Plasmodium falciparum PF3D7_0924600, Uncharacterized protein [Q8I2R1]

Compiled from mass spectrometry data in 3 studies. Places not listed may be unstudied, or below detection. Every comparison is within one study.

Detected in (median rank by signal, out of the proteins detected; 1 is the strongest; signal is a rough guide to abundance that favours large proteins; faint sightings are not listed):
- cultured cells  no. 1700 of 4100 (1 study)
- gametocytes  no. 2500 of 4300 (1 study)

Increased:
- Plasmodium falciparum parasites in cultured human red blood cells, whole cell lysate; GID2 knockout vs wild type: 1.8× (n=5)

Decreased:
- Plasmodium falciparum gametocytes in cultured human red blood cells; GD1 knockout vs wild type, day 3: 2× (n=5)
- Plasmodium falciparum gametocytes in cultured human red blood cells; GD1 knockout vs wild type, day 5: 2.4× (n=5)

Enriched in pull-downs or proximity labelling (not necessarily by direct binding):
- streptavidin pull-downs from Plasmodium falciparum 3D7-iGP stage III gametocytes grown in human erythrocytes; SPM3-BirA*-GFP pull-down vs parental control pull-down: 3.4× (n=3)
- anti-FLAG pull-downs from stage V gametocytes of Plasmodium falciparum NF54/iGP2; Pfs230-FLAG pull-down vs wild-type (untagged) pull-down: 2.6× (n=3)